# Proteins captured by a C6-linked quercetin probe from Rudbeckia hirta petal microsomes with periodate activation

In this experiment a biotinylated probe carrying quercetin attached through its C6 position (Q6) was incubated with petal microsomes of Rudbeckia hirta. Sodium periodate then converted the probe's catechol into a reactive ortho-quinone so that it could bond covalently to interacting proteins. The control received solvent instead of probe. Proteins bound to the probe were recovered on streptavidin beads, with the goal of catching enzymes that modify flavonols, such as flavonol 6- and 8-hydroxylases.

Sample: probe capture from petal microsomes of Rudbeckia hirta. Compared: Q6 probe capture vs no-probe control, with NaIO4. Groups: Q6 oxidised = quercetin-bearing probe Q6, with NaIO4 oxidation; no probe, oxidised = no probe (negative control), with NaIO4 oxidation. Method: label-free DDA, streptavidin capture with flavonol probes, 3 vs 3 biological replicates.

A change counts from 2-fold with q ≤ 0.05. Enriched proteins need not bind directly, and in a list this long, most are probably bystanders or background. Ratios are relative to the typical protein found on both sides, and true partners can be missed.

Of 655 proteins compared, 290 were enriched.

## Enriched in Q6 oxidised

| Gene name | Protein name | Fold change | Same direction in | q |
| --- | --- | --- | --- | --- |
| HannXRQ_Chr11g0330251 | Catechol oxidase | 96x | 3/3 | 2e-05 |
| HannXRQ_Chr11g0329391 | Putative acetoacetyl-CoA thiolase 2 | 70x | 3/3 | 7e-06 |
| NAP57 | Putative NAP57-like protein | 63x | 3/3 | 8e-06 |
| PDIA6 | Uncharacterized protein | 33x | 3/3 | 0.001 |
| ADK2 | Putative adenosine kinase 2 | 29x | 3/3 | 8e-06 |
| BAMS | Terpene cyclase/mutase family member | 27x | 3/3 | 0.0004 |
| ATTIC110 | Putative translocon at the inner envelope membrane of chloroplasts | 23x | 3/3 | 0.003 |
| CRT3 | Calreticulin | 23x | 3/3 | 7e-06 |
| CATA3 | Catalase | 20x | 3/3 | 0.002 |
| GAPN | Putative NADP-dependent glyceraldehyde-3-phosphate dehydrogenase | 19x | 3/3 | 0.0001 |
| G3PA | Glyceraldehyde-3-phosphate dehydrogenase | 18x | 3/3 | 7e-05 |
| HannXRQ_Chr01g0017271 | Clustered mitochondria protein homolog | 17x | 3/3 | 0.001 |
| HannXRQ_Chr17g0534831 | Nucleoside diphosphate kinase | 17x | 3/3 | 3e-05 |
| HannXRQ_Chr08g0224741 | Putative EF-hand domain pair | 16x | 3/3 | 7e-05 |
| HannXRQ_Chr01g0028911 | Fructose-bisphosphate aldolase | 15x | 3/3 | 7e-06 |
| HannXRQ_Chr13g0403971 | Putative leucine-rich repeat protein, plant-type | 14x | 3/3 | 2e-05 |
| HannXRQ_Chr01g0028101 | Pyruvate kinase | 14x | 3/3 | 0.01 |
| HannXRQ_Chr03g0082951 | Putative myosin heavy chain-related protein | 14x | 3/3 | 3e-05 |
| cbbL | Ribulose bisphosphate carboxylase large chain | 14x | 3/3 | 8e-06 |
| PDI23 | protein disulfide-isomerase | 14x | 3/3 | 2e-05 |
| HannXRQ_Chr15g0468281 | Putative transducin/WD40 repeat-like superfamily protein | 14x | 3/3 | 2e-05 |
| ALAAT2 | Putative alanine aminotransferase 2 | 13x | 3/3 | 4e-05 |
| CSI1 | Putative binding protein | 13x | 3/3 | 8e-06 |
| MDHG | Malate dehydrogenase | 12x | 3/3 | 0.005 |
| HannXRQ_Chr10g0314931 | Putative tetratricopeptide repeat (TPR)-containing protein | 12x | 3/3 | 0.001 |
| HannXRQ_Chr05g0146041 | Putative citrate synthase | 12x | 3/3 | 3e-05 |
| HannXRQ_Chr12g0363531 | Transmembrane protein | 11x | 3/3 | 0.001 |
| HannXRQ_Chr13g0401161 | Protein RETICULATA-related protein | 11x | 3/3 | 2e-05 |
| HannXRQ_Chr02g0046821 | Putative SNARE-like superfamily protein | 10x | 3/3 | 4e-05 |
| HannXRQ_Chr02g0058711 | Dihydrolipoamide acetyltransferase component of pyruvate dehydrogenase complex | 10x | 3/3 | 0.001 |
| SHD | Putative chaperone protein htpG family protein | 10x | 3/3 | 7e-06 |
| HannXRQ_Chr17g0563041 | Ribulose bisphosphate carboxylase small chain | 10x | 3/3 | 8e-05 |
| HannXRQ_Chr08g0221871 | Clathrin heavy chain | 9.7x | 3/3 | 0.0005 |
| PSAF | Putative photosystem I reaction center subunit III protein | 9.7x | 3/3 | 0.0005 |
| DET3 | V-type proton ATPase subunit C | 9.2x | 3/3 | 3e-05 |
| HannXRQ_Chr13g0407301 | Cytochrome b6-f complex iron-sulfur subunit | 9x | 3/3 | 4e-05 |
| P2SAF | Putative photosystem II stability/assembly factor | 8.8x | 3/3 | 0.002 |
| IBR3 | Putative acyl-CoA dehydrogenase | 8.8x | 3/3 | 0.03 |
| RS21 | 40S ribosomal protein S21 | 8.6x | 3/3 | 0.0002 |
| NSF | Putative AAA-type ATPase family protein | 8.3x | 3/3 | 8e-05 |
| HannXRQ_Chr04g0113231 | Putative integrin-linked protein kinase family | 8.3x | 3/3 | 0.004 |
| HannXRQ_Chr10g0304501 | Galactose-binding-like domain superfamily | 7.5x | 3/3 | 0.04 |
| DEGP1 | Putative degP protease 1 | 7.5x | 3/3 | 8e-06 |
| CRTI | Putative phytoene dehydrogenase, chloroplastic/chromoplastic | 7.4x | 3/3 | 0.0001 |
| HEXO3 | Beta-hexosaminidase | 7.1x | 3/3 | 0.005 |
| CB23 | Chlorophyll a-b binding protein, chloroplastic | 7x | 3/3 | 0.0002 |
| SC24B | Putative Sec24-like transport protein | 6.7x | 3/3 | 8e-05 |
| SMT1 | Methyltransferase | 6.6x | 3/3 | 0.0001 |
| HannXRQ_Chr02g0055261 | Putative transcription factor TFIIE, alpha subunit | 6.4x | 3/3 | 4e-05 |
| HannXRQ_Chr04g0106111 | Putative polyketide synthase, type III, Thiolase-like protein | 6.4x | 3/3 | 0.001 |
| MT-1 | MPBQ/MSBQ methyltransferase 1 | 6.3x | 3/3 | 2e-05 |
| HannXRQ_Chr17g0538701 | Myosin heavy chain-related protein | 6.3x | 3/3 | 0.0006 |
| HannXRQ_Chr11g0326521 | Chlorophyll a-b binding protein, chloroplastic | 6.1x | 3/3 | 0.0008 |
| ATPDIL1-4 | Putative PDI-like 1-4 | 6.1x | 3/3 | 0.02 |
| SYVC | Putative valine--tRNA ligase | 6x | 3/3 | 2e-05 |
| PKT3 | Putative peroxisomal 3-ketoacyl-CoA thiolase 3 | 6x | 3/3 | 0.01 |
| GAUT7 | Hexosyltransferase | 5.9x | 3/3 | 0.004 |
| HannXRQ_Chr07g0197071 | Putative glycosyl hydrolase family protein | 5.9x | 3/3 | 0.0002 |
| HannXRQ_Chr06g0178531 | Putative transducin family protein / WD-40 repeat family protein | 5.8x | 3/3 | 1e-05 |
| FDH | 3-ketoacyl-CoA synthase | 5.7x | 3/3 | 0.006 |
| FTSH | Putative ATP-dependent zinc metalloprotease FTSH protein | 5.7x | 3/3 | 0.0006 |
| BTF3 | Nascent polypeptide-associated complex subunit beta | 5.7x | 3/3 | 0.0005 |
| BGLU44 | Putative B-S glucosidase 44 | 5.7x | 3/3 | 0.0004 |
| EIF2GAMMA | Putative eukaryotic translation initiation factor 2 gamma subunit | 5.6x | 3/3 | 6e-05 |
| RPN1A | 26S proteasome non-ATPase regulatory subunit 2 homolog | 5.6x | 3/3 | 4e-05 |
| HannXRQ_Chr07g0198041 | Putative carrier protein | 5.5x | 3/3 | 0.0008 |
| HannXRQ_Chr14g0437961 | Putative hydroxyproline-rich glycoprotein family protein | 5.4x | 3/3 | 0.006 |
| HannXRQ_Chr17g0567801 | 60S acidic ribosomal protein P0 | 5.4x | 3/3 | 1e-05 |
| HannXRQ_Chr09g0273891 | Signal recognition particle subunit SRP68 | 5.4x | 3/3 | 0.0001 |
| HannXRQ_Chr01g0015821 | Galactose-binding-like domain superfamily | 5.3x | 3/3 | 4e-05 |
| HannXRQ_Chr14g0430631 | Putative transducin/WD40 repeat-like superfamily protein | 5.1x | 3/3 | 2e-05 |
| PSBP | Putative oxygen-evolving enhancer protein 2 protein | 5x | 3/3 | 0.0001 |
| CHLP | Putative geranylgeranyl diphosphate reductase protein | 4.8x | 3/3 | 0.0005 |
| HannXRQ_Chr03g0093391 | Putative dynamin central domain-containing protein | 4.8x | 3/3 | 0.0001 |
| KAO1 | Ent-kaurenoic acid oxidase | 4.7x | 3/3 | 0.0001 |
| TCPA | Putative T-complex protein 1 subunit alpha | 4.7x | 3/3 | 0.0001 |
| PRXR1 | Peroxidase | 4.6x | 3/3 | 4e-05 |
| CLUB | Putative CLUB | 4.5x | 3/3 | 8e-05 |
| VATB1 | Vacuolar proton pump subunit B | 4.4x | 3/3 | 0.0003 |
| HMCS1 | 3-hydroxy-3-methylglutaryl coenzyme A synthase | 4.3x | 3/3 | 0.008 |
| RSSA | 40S ribosomal protein SA | 4.3x | 3/3 | 1e-05 |
| TPLATE | Putative ARM repeat superfamily protein | 4.3x | 3/3 | 0.002 |
| PORA | NADPH-protochlorophyllide oxidoreductase | 4.3x | 3/3 | 0.005 |
| HannXRQ_Chr01g0024561 | Putative RNA helicase, ATP-dependent DEAH box, HrpB-type | 4.2x | 3/3 | 4e-05 |
| HannXRQ_Chr10g0311481 | Putative O-fucosyltransferase family protein | 4.2x | 3/3 | 0.0004 |
| EIF3A | Eukaryotic translation initiation factor 3 subunit A | 4.2x | 3/3 | 0.0001 |
| HannXRQ_Chr14g0460711 | Putative nucleic acid-binding, OB-fold-like protein | 4.1x | 3/3 | 4e-05 |
| SHM4 | Serine hydroxymethyltransferase | 4.1x | 3/3 | 0.0004 |
| PFPA | Pyrophosphate--fructose 6-phosphate 1-phosphotransferase subunit alpha | 4x | 3/3 | 0.0001 |
| AGO1A | Uncharacterized protein | 4x | 3/3 | 5e-05 |
| SYK | Lysine--tRNA ligase | 3.9x | 3/3 | 0.0001 |
| TCTP | Putative translationally-controlled tumor protein | 3.9x | 3/3 | 0.0001 |
| HannXRQ_Chr01g0009091 | Putative calcium-binding EF-hand family protein | 3.9x | 3/3 | 0.0001 |
| HannXRQ_Chr02g0040541 | Putative SH3 domain-containing protein | 3.9x | 3/3 | 5e-05 |
| HannXRQ_Chr15g0470901 | Annexin | 3.8x | 3/3 | 0.0001 |
| M2OM | Putative mitochondrial 2-oxoglutarate/malate carrier protein | 3.8x | 3/3 | 0.008 |
| HannXRQ_Chr02g0050791 | GTP-binding nuclear protein | 3.8x | 3/3 | 0.004 |
| HEMB1 | Delta-aminolevulinic acid dehydratase | 3.7x | 3/3 | 0.002 |
| CDPK6 | Putative calcium-dependent protein kinase 6 | 3.7x | 3/3 | 0.0001 |
| HannXRQ_Chr12g0378161 | T-complex protein 1 subunit eta | 3.7x | 3/3 | 0.0005 |
| AtMC4 | Putative metacaspase 4 | 3.7x | 3/3 | 0.0002 |
| LPR2 | Putative cupredoxin superfamily protein | 3.6x | 3/3 | 0.0006 |
| POR | NADPH-protochlorophyllide oxidoreductase | 3.6x | 3/3 | 4e-05 |
| HannXRQ_Chr02g0043601 | Malate dehydrogenase | 3.5x | 3/3 | 0.0003 |
| HannXRQ_Chr02g0058761 | Putative splicing factor, putative | 3.5x | 3/3 | 0.005 |
| HannXRQ_Chr13g0416041 | Beta-adaptin-like protein | 3.5x | 3/3 | 0.005 |
| HannXRQ_Chr13g0394201 | Putative S-crystallin | 3.5x | 3/3 | 0.006 |
| IDI2 | Putative isopentenyl-diphosphate Delta-isomerase II | 3.5x | 3/3 | 0.0005 |
| LUT2 | Putative lycopene beta/epsilon cyclase protein | 3.5x | 3/3 | 0.0001 |
| HannXRQ_Chr03g0071281 | Putative glutamyl/glutaminyl-tRNA synthetase, class Ic | 3.4x | 3/3 | 0.002 |
| HannXRQ_Chr08g0229391 | Peptidyl-prolyl cis-trans isomerase | 3.4x | 3/3 | 0.001 |
| petA | Cytochrome f | 3.4x | 3/3 | 0.0002 |
| ASPRX | Putative aspartic proteinase | 3.4x | 3/3 | 0.0007 |
| G3PB | Glyceraldehyde-3-phosphate dehydrogenase | 3.3x | 3/3 | 4e-05 |
| HannXRQ_Chr03g0074961 | O-fucosyltransferase family protein | 3.3x | 3/3 | 0.002 |
| ATERDJ3A | Putative DNAJ heat shock N-terminal domain-containing protein | 3.2x | 3/3 | 0.0005 |
| HannXRQ_Chr17g0559181 | Putative ketose-bisphosphate aldolase class-II family protein | 3.2x | 3/3 | 0.0003 |
| HannXRQ_Chr13g0426481 | Pyruvate dehydrogenase E1 component subunit alpha | 3.2x | 3/3 | 4e-05 |
| HannXRQ_Chr09g0259961 | Putative DNA-directed RNA polymerase RPB5 subunit, eukaryote/virus | 3.2x | 3/3 | 0.0007 |
| ARS27A | 40S ribosomal protein S27 | 3.1x | 3/3 | 0.03 |
| HannXRQ_Chr16g0504391 | Putative SGNH hydrolase-type esterase domain-containing protein | 3.1x | 3/3 | 0.0001 |
| PFK7 | ATP-dependent 6-phosphofructokinase | 3.1x | 3/3 | 0.0003 |
| LOS1 | Putative ribosomal protein S5/Elongation factor G/III/V family protein | 3.1x | 3/3 | 0.0004 |
| NRPA2 | DNA-directed RNA polymerase subunit beta | 3.1x | 3/3 | 0.001 |
| HannXRQ_Chr03g0066801 | Uncharacterized protein | 3x | 3/3 | 0.0006 |
| NOP56 | Putative nucleolar protein | 3x | 3/3 | 0.0002 |
| HannXRQ_Chr06g0167221 | Putative small GTPase superfamily, Ran GTPase, P-loop containing nucleoside triphosphate hydrolase | 2.9x | 3/3 | 0.0005 |
| HannXRQ_Chr10g0303571 | Putative translation initiation factor IF2/IF5 | 2.9x | 3/3 | 0.004 |
| G3PC | Glyceraldehyde-3-phosphate dehydrogenase | 2.9x | 3/3 | 0.04 |
| HannXRQ_Chr09g0276191 | Putative acid phosphatase, class B-like, HAD-like domain protein | 2.9x | 3/3 | 0.0005 |
| HannXRQ_Chr14g0429131 | Putative EF-hand domain pair | 2.9x | 3/3 | 0.0005 |
| ATMIN7 | Putative HOPM interactor 7 | 2.9x | 3/3 | 0.0008 |
| HannXRQ_Chr17g0564001 | Obg-like ATPase 1 | 2.8x | 3/3 | 0.009 |
| PDF1 | Uncharacterized protein | 2.8x | 3/3 | 0.0002 |
| HannXRQ_Chr03g0064991 | Putative RNA-metabolising metallo-beta-lactamase family protein | 2.7x | 3/3 | 0.02 |
| HannXRQ_Chr07g0204461 | H/ACA ribonucleoprotein complex subunit | 2.7x | 3/3 | 0.0002 |
| LHCA3 | Chlorophyll a-b binding protein, chloroplastic | 2.7x | 3/3 | 0.01 |
| VATA | Putative V-type proton ATPase catalytic subunit A | 2.7x | 3/3 | 9e-05 |
| HannXRQ_Chr08g0207371 | Glyceraldehyde-3-phosphate dehydrogenase | 2.7x | 3/3 | 0.01 |
| HannXRQ_Chr04g0094101 | Coatomer subunit beta | 2.6x | 3/3 | 0.02 |
| MVA1 | 3-hydroxy-3-methylglutaryl coenzyme A synthase | 2.6x | 3/3 | 0.0003 |
| HannXRQ_Chr10g0303361 | Putative ADP,ATP carrier protein | 2.6x | 3/3 | 0.0005 |
| HannXRQ_Chr14g0439821 | Ribosomal protein | 2.5x | 3/3 | 0.0005 |
| HannXRQ_Chr13g0410901 | Protein kinase domain-containing protein | 2.5x | 3/3 | 0.01 |
| HannXRQ_Chr06g0178231 | Putative pectinesterase inhibitor domain-containing protein | 2.5x | 3/3 | 0.005 |
| CSP41A | Putative chloroplast stem-loop binding protein of 41 kDa | 2.5x | 3/3 | 0.009 |
| HannXRQ_Chr09g0274481 | 40S ribosomal protein S12 | 2.4x | 3/3 | 0.0009 |
| HannXRQ_Chr10g0284121 | Putative proteasome component (PCI) domain-containing protein | 2.4x | 3/3 | 0.02 |
| RD22 | Putative BURP domain-containing protein | 2.4x | 3/3 | 0.002 |
| CAND1 | Putative cullin-associated and neddylation dissociated protein | 2.4x | 3/3 | 0.02 |
| ADT1 | Putative ADP,ATP carrier protein | 2.3x | 3/3 | 0.008 |
| ATCYSD1 | Putative cysteine synthase D1 | 2.3x | 3/3 | 0.005 |
| atp1 | ATP synthase subunit alpha | 2.2x | 3/3 | 0.0003 |
| AGO4 | Putative argonaute family protein | 2.2x | 3/3 | 0.01 |
| HannXRQ_Chr03g0078721 | Putative tRNA synthetase beta subunit family protein | 2.2x | 3/3 | 0.003 |
| CALX | Putative calnexin | 2.1x | 3/3 | 0.02 |
| CCD1 | Putative carotenoid 9,10(9',10')-cleavage dioxygenase 1 | 2.1x | 3/3 | 0.02 |
| NAA15 | Putative N-alpha-acetyltransferase 15, NatA auxiliary subunit | 2.1x | 3/3 | 0.004 |
| HannXRQ_Chr16g0513351 | Putative DEAD box RNA helicase (RH3) | 2.1x | 3/3 | 0.01 |
| RPT5A | Putative regulatory particle triple-A ATPase 5A | 2.1x | 3/3 | 0.03 |
| HannXRQ_Chr08g0235841 | 40S ribosomal protein S12 | 2.1x | 3/3 | 0.005 |
| HannXRQ_Chr04g0107061 | Putative heat shock protein 70 family | 2.1x | 3/3 | 0.002 |
| HannXRQ_Chr04g0107421 | Dihydrolipoamide acetyltransferase component of pyruvate dehydrogenase complex | 2.1x | 3/3 | 0.009 |
| METK2 | S-adenosylmethionine synthase | 2x | 3/3 | 0.04 |
| HannXRQ_Chr00c0313g0573451 | Putative ribosomal protein S2, flavodoxin-like domain protein | 2x | 3/3 | 0.008 |

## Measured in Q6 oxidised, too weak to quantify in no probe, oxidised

| Gene | Protein | Replicates detected |
| --- | --- | --- |
| PSBO | Putative oxygen-evolving enhancer protein 1 protein | 3/3 |
| HannXRQ_Chr10g0306901 | Uncharacterized domain, di-copper centre | 3/3 |
| ACX1 | Acyl-coenzyme A oxidase | 3/3 |
| HannXRQ_Chr13g0401211 | V-type proton ATPase subunit H | 3/3 |
| FENR1 | Ferredoxin--NADP reductase, chloroplastic | 3/3 |
| HannXRQ_Chr04g0109151 | Peptidyl-prolyl cis-trans isomerase | 3/3 |
| TTN8 | Structural maintenance of chromosomes protein | 3/3 |
| SAHH2 | Adenosylhomocysteinase | 3/3 |
| EBP1 | Putative ERBB-3 BINDING PROTEIN 1 | 3/3 |
| HannXRQ_Chr17g0538191 | Glycine cleavage system P protein | 3/3 |
| HannXRQ_Chr14g0432581 | Fructose-bisphosphate aldolase | 3/3 |
| HannXRQ_Chr02g0045011 | Putative glycosyl hydrolase family protein | 3/3 |
| RHD3 | Protein ROOT HAIR DEFECTIVE 3 homolog | 3/3 |
| HannXRQ_Chr02g0035541 | Putative photosystem II PsbO, manganese-stabilising | 3/3 |
| DNAK2 | Putative chaperone protein dnaK2 | 3/3 |
| HannXRQ_Chr10g0298981 | Peptidyl-prolyl cis-trans isomerase | 3/3 |
| HannXRQ_Chr14g0441641 | Fructose-bisphosphate aldolase | 3/3 |
| HOT5 | S-(hydroxymethyl)glutathione dehydrogenase | 3/3 |
| HannXRQ_Chr12g0383151 | Putative peptidase M24, methionine aminopeptidase | 3/3 |
| HannXRQ_Chr12g0380511 | Putative thioredoxin-like fold, Thioredoxin domain protein | 3/3 |
| HannXRQ_Chr05g0136751 | Xylose isomerase | 3/3 |
| SUS2 | Putative re-mRNA-processing-splicing factor 8A | 3/3 |
| HannXRQ_Chr12g0356351 | NADH-cytochrome b5 reductase | 3/3 |
| SMT2 | Methyltransferase | 3/3 |
| ACX3 | Acyl-coenzyme A oxidase | 3/3 |
| TLP40 | Putative peptidyl-prolyl cis-trans isomerase protein | 3/3 |
| HannXRQ_Chr13g0390141 | Putative RNA-binding (RRM/RBD/RNP motifs) family protein | 3/3 |
| HannXRQ_Chr13g0407051 | Putative leucine-rich repeat (LRR) family protein | 3/3 |
| MTHR1 | Methylenetetrahydrofolate reductase | 3/3 |
| EIF3B | Eukaryotic translation initiation factor 3 subunit B | 3/3 |
| AIM1 | Putative enoyl-CoA hydratase/isomerase family | 3/3 |
| HannXRQ_Chr08g0221071 | Putative pentapeptide repeat protein | 3/3 |
| HannXRQ_Chr11g0342691 | Putative class II aminoacyl-tRNA and biotin synthetases superfamily protein | 3/3 |
| ANNAT5 | Annexin | 3/3 |
| AOAT2 | Putative alanine-2-oxoglutarate aminotransferase 2 | 3/3 |
| RR1 | Putative 30S ribosomal protein S1 protein | 3/3 |
| TL29 | Putative thylakoid lumenal 29 kDa protein | 3/3 |
| HannXRQ_Chr11g0330211 | Catechol oxidase | 3/3 |
| CHR17 | Putative chromatin remodeling factor17 | 3/3 |
| HannXRQ_Chr01g0007781 | Protein RETICULATA-related protein | 3/3 |
| ECHIA | Putative enoyl-CoA hydratase/isomerase A | 3/3 |
| RudF6H_K8_for_neu_pYES |  | 3/3 |
| NACA3 | Putative nascent polypeptide-associated complex subunit alpha-like protein 3 | 3/3 |
| SLP2 | Putative subtilisin-like serine protease 2 | 3/3 |
| GAD | Glutamate decarboxylase | 3/3 |
| PTAC3 | Putative plastid transcriptionally active 3 | 3/3 |
| NCPR | NADPH--cytochrome P450 reductase | 3/3 |
| PALY | Phenylalanine ammonia-lyase | 3/3 |
| HannXRQ_Chr17g0534251 | Putative alpha/Beta hydrolase fold protein | 3/3 |
| CYSK | Cysteine synthase | 3/3 |
| HannXRQ_Chr08g0236271 | Eukaryotic translation initiation factor 3 subunit L | 3/3 |
| HannXRQ_Chr14g0448551 | Glycine-rich protein | 3/3 |
| ALDH11A3 | Putative aldehyde dehydrogenase 11A3 | 3/3 |
| HannXRQ_Chr03g0092631 | Putative bifunctional polymyxin resistance protein, ArnA | 3/3 |
| PAS1 | Peptidylprolyl isomerase | 3/3 |
| HannXRQ_Chr14g0444401 | Putative alcohol dehydrogenase superfamily, zinc-type | 3/3 |
| HannXRQ_Chr11g0342191 | Diphosphomevalonate decarboxylase | 3/3 |
| HannXRQ_Chr17g0559211 | Putative ATPase, AAA-type, core | 3/3 |
| DPE2 | Putative disproportionating enzyme 2 | 3/3 |
| HannXRQ_Chr02g0056551 | Putative lipoxygenase | 3/3 |
| HannXRQ_Chr06g0181541 | Putative recF/RecN/SMC | 3/3 |
| HannXRQ_Chr17g0542591 | Putative twin-arginine translocation pathway, signal sequence, Photosystem II Pbs27 | 3/3 |
| HannXRQ_Chr09g0249991 | Pectin acetylesterase | 3/3 |
| VLN3 | Putative villin 3 | 3/3 |
| HannXRQ_Chr07g0197131 | Putative cobalamin-independent methionine synthase | 3/3 |
| EXGT-A4 | Xyloglucan endotransglucosylase/hydrolase | 3/3 |
| HannXRQ_Chr17g0541391 | Putative heat shock protein 70 (Hsp 70) family protein | 3/3 |
| HannXRQ_Chr10g0311241 | Putative tetratricopeptide repeat (TPR)-like superfamily protein | 3/3 |
| HannXRQ_Chr13g0417481 | Putative major sperm protein (MSP) domain, Vesicle-associated membrane-protein-associated protein | 3/3 |
| HannXRQ_Chr16g0508451 | Putative ARP protein (REF) | 3/3 |
| HannXRQ_Chr01g0010541 | Putative ribosomal protein L18/L5, Ribosomal protein L5 eukaryotic/L18 archaeal | 3/3 |
| GPX4 | Glutathione peroxidase | 3/3 |
| RHD4 | Putative phosphoinositide phosphatase family protein | 3/3 |
| TRS120 | Putative TRS120-like protein | 3/3 |
| HannXRQ_Chr13g0420031 | Putative crotonase superfamily | 3/3 |
| HannXRQ_Chr04g0111521 | Putative nascent polypeptide-associated complex (NAC), alpha subunit family protein | 3/3 |
| HannXRQ_Chr14g0445551 | Putative C2 domain, Armadillo-type fold protein | 3/3 |
| HannXRQ_Chr09g0247561 | Putative eukaryotic aspartyl protease family protein | 3/3 |
| STAD | Acyl-[acyl-carrier-protein] desaturase | 3/3 |
| HannXRQ_Chr02g0054141 | Trafficking protein particle complex subunit | 3/3 |
| GLNA2 | Glutamine synthetase | 3/3 |
| ENO1 | Putative enolase 1 | 3/3 |
| HannXRQ_Chr14g0453831 | Putative NAD(P)-binding domain-containing protein | 3/3 |
| CHL | Putative chloroplastic lipocalin | 3/3 |
| URIC | Uricase | 3/3 |
| HannXRQ_Chr06g0167871 | Putative alcohol dehydrogenase superfamily, zinc-type | 3/3 |
| HannXRQ_Chr07g0200811 | Pectate lyase | 3/3 |
| LACS4 | Putative AMP-dependent synthetase and ligase family protein | 3/3 |
| PAOX | Amine oxidase | 3/3 |
| PHYB | Phytochrome | 3/3 |
| HannXRQ_Chr16g0513481 | Dihydrolipoyl dehydrogenase | 3/3 |
| ATNAP8 | Putative non-intrinsic ABC protein 8 | 3/3 |
| HannXRQ_Chr17g0553691 | Putative glycyl-tRNA synthetase / glycine--tRNA ligase | 3/3 |
| FLA2 | Putative FASCICLIN-like arabinogalactan 2 | 3/3 |
| HannXRQ_Chr03g0083681 | Putative heat shock protein 70 family | 3/3 |
| HannXRQ_Chr13g0410471 | Glycine cleavage system P protein | 3/3 |
| HannXRQ_Chr03g0068311 | Putative leucine-rich repeat domain, L domain-like protein | 3/3 |
| PSBS | Putative photosystem II 22 kDa protein | 3/3 |
| TLP18.3 | Putative thylakoid lumen 18.3 kDa protein | 3/3 |
| ERD3 | Methyltransferase | 3/3 |
| HannXRQ_Chr15g0463991 | Putative acetyl-CoA carboxylase, alpha subunit | 3/3 |
| HannXRQ_Chr02g0049591 | Putative pentapeptide repeat-containing protein | 3/3 |
| PDC1 | Putative pyruvate decarboxylase 1 | 3/3 |
| FVE | Putative transducin family protein / WD-40 repeat family protein | 3/3 |
| ILA | Putative ILITYHIA | 3/3 |
| HannXRQ_Chr09g0257521 | Putative alpha-hydroxy acid dehydrogenase, FMN-dependent, Aldolase-type TIM barrel | 3/3 |
| RH6 | Putative DEAD-box ATP-dependent RNA helicase 6 | 3/3 |
| HannXRQ_Chr08g0208481 | Pectate lyase | 3/3 |
| ATPDIL1-3 | Protein disulfide-isomerase | 3/3 |
| CRT1b | Calreticulin | 3/3 |
| HannXRQ_Chr09g0276341 | Ubiquitin carboxyl-terminal hydrolase | 3/3 |
| ATRBP45A | Putative RNA-binding protein 45A | 3/3 |
| LHCB4.2 | Chlorophyll a-b binding protein, chloroplastic | 3/3 |
| FLA1 | Putative FASCICLIN-like arabinogalactan 1 | 3/3 |
| HannXRQ_Chr11g0350361 | Putative ATPase, AAA-type, core | 3/3 |
| EIF3G | Eukaryotic translation initiation factor 3 subunit G | 3/3 |
| HannXRQ_Chr13g0387971 | Nascent polypeptide-associated complex subunit beta | 3/3 |
| HannXRQ_Chr13g0416311 | Putative peptidase M1 family protein | 3/3 |
| CKA2 | Putative casein kinase II, alpha chain 2 | 3/3 |
| HannXRQ_Chr12g0362361 | Pyruvate dehydrogenase E1 component subunit beta | 3/3 |
| PDH-E1BETA | Pyruvate dehydrogenase E1 component subunit beta | 3/3 |
| HannXRQ_Chr17g0535021 | Putative cellulose synthase, nucleotide-diphospho-sugar transferase | 3/3 |
| PPL1 | Putative psbP-like protein 1 | 3/3 |
| PSAL | Putative photosystem I reaction center subunit XI protein | 3/3 |
| ATGDI1 | Guanosine nucleotide diphosphate dissociation inhibitor | 3/3 |

The top of the list is led by catechol oxidase, an enzyme that oxidises diphenols, followed by an acetoacetyl-CoA thiolase and NAP57-like protein. Much of the remainder consists of abundant chaperones, glycolytic enzymes and chloroplast proteins such as Rubisco and chlorophyll a-b binding protein, consistent with broad capture by the reactive quinone. Identifications rely on sunflower homologues.